## CHLRE_01g002300v5 – Peptidyl-prolyl cis-trans isomerase, Chlamydomonas reinhardtii

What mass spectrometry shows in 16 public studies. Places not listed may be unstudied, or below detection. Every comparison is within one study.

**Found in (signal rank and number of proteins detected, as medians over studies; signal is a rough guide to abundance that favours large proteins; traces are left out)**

• cultured cells	rank 210 of 2600 (12 studies, middle half 150 to 280)

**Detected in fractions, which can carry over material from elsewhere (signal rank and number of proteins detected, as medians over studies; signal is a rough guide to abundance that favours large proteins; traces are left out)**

• cilia	rank 140 of 1100 (1 study)
• cultured cells, thylakoids	rank 370 of 2200 (1 study)
• cultured cells, thylakoid membranes	rank 320 of 1300 (1 study)
• cultured cells, membranes	rank 440 of 1800 (1 study)